Gallus gallus RNH1 (Ribonuclease inhibitor) [Q5ZIY8]

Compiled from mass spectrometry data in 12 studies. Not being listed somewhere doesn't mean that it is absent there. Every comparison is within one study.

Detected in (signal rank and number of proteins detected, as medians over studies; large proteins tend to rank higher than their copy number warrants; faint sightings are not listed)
• embryonic fibroblasts [rank 140 of 2300 (1 study)]
• chondrogenic micromass culture [rank 380 of 5900 (1 study)]
• midbrain [rank 380 of 5800 (1 study)]
• breast muscle [rank 230 of 840 (2 studies, 170 to 290)]
• liver [rank 590 of 3300 (2 studies, 570 to 610)]
• brain [rank 830 of 6300 (1 study)]
• DT40 cells [rank 900 of 5100 (2 studies, 870 to 920)]
• bursa of Fabricius (Gallus gallus with Reticuloendotheliosis virus) [rank 960 of 5600 (1 study)]
• skeletal muscle [rank 440 of 1000 (1 study)]

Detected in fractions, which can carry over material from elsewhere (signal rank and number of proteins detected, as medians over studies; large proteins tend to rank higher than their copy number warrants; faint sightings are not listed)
• pectoralis major muscle, sarcoplasmic reticulum [rank 350 of 1700 (1 study)]
• DT40 cells, chromatin [rank 1200 of 5700 (1 study)]